GDI1 – Rab GDP dissociation inhibitor alpha, Bos taurus

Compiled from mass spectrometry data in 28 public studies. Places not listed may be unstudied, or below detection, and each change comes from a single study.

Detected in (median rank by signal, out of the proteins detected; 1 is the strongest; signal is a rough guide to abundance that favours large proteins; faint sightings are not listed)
- arcuate nucleus	#47 of 4300 (1 study)
- anterior pituitary	#74 of 3800 (1 study)
- cerebral cortex	#43 of 1200 (1 study)
- submandibular gland	#90 of 3100 (1 study)
- vitreous humor	#89 of 1200 (1 study)
- corpus luteum	#250 of 1700 (1 study)
- cumulus cells	#300 of 2100 (1 study)
- milk somatic cells	#290 of 1500 (1 study)
- testis	#510 of 4400 (1 study)
- kidney	#650 of 5200 (1 study)
- oocytes	#260 of 840 (1 study)
- milk	#230 of 400 (1 study)
- rumen epithelium	#680 of 3000 (1 study)
- embryo	#530 of 1700 (1 study)
- granulosa cells	#820 of 4100 (1 study)
- sperm	#700 of 1700 (3 studies, 660 to 820)
- myoblasts	#1200 of 4800 (1 study)
- blastocyst	#1000 of 2300 (1 study)

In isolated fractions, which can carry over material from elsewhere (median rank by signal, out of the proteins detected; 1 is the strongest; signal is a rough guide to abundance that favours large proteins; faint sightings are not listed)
- lens cortex, soluble fraction	#120 of 710 (1 study)
- uterine fluid, extracellular vesicles	#220 of 2100 (1 study)
- milk, extracellular vesicles	#130 of 500 (1 study)
- seminal plasma, extracellular vesicles	#260 of 1800 (1 study)
- rod outer segments, membranes	#400 of 2900 (1 study)
- lens cortex, insoluble fraction	#280 of 1200 (1 study)
- ovarian medulla, decellularized extracellular matrix	#380 of 2200 (1 study)
- oviduct, decellularized extracellular matrix	#670 of 2500 (1 study)

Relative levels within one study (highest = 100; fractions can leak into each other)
- ovarian medulla decellularized extracellular matrix 100, ovarian cortex decellularized extracellular matrix 64, oviduct decellularized extracellular matrix 54, endometrium decellularized extracellular matrix 44

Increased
- heat inactivation after EV depletion vs no heat inactivation, in small extracellular vesicles isolated by ultracentrifugation from foetal bovine serum: 3× (n=3)
- heat inactivation after EV depletion vs heat inactivation before EV depletion, in small extracellular vesicles isolated by ultracentrifugation from foetal bovine serum: 1.4× (n=3)

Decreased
- mechanical injury vs uninjured, in culture medium of knee articular cartilage explants from 1-2-week-old calves: 3.1× (n=3)
- injury plus cytokines vs untreated, in culture medium of knee articular cartilage explants from 1-2-week-old calves: 2.7× (n=3)

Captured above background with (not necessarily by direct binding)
- anti-alpha4s pull-down vs OX8 control antibody pull-down, in immunoprecipitates from bovine testis: 15× (n=4)

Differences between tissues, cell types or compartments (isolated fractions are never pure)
- outer cortex region 1 vs outer cortex region 2, in soluble fraction of lens cortex fiber cells from bovine lenses: 1.6× lower (n=4)
- ovarian cortex vs ovarian medulla, in Bos taurus decellularized extracellular matrix: 1.5× lower (n=10)